## Mus musculus Bromodomain testis-specific protein (Brdt) [Q91Y44]

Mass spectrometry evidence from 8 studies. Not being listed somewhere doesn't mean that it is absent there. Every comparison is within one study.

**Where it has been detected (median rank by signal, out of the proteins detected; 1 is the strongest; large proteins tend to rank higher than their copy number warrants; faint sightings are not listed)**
  round spermatids: #1800 of 6100 (2 studies, 1100 to 2500)
  testis: #2700 of 7200 (4 studies, 2500 to 4900)
  spermatogonia: #2800 of 7300 (1 study)
  spermatocytes: #2900 of 7000 (1 study)
  NIH-3T3 cells: #3300 of 5700 (1 study)

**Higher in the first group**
  zygotene vs leptotene spermatocytes, in sorted male germ cells from mouse testis: 1.9-fold (n=3)
  early pachytene vs zygotene spermatocytes, in sorted male germ cells from mouse testis: 2.9-fold (n=3)

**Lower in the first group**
  cycloheximide (12 h) vs untreated (12 h), in cultured early preimplantation embryos of mice: quantified only in Control 12 h (n=2)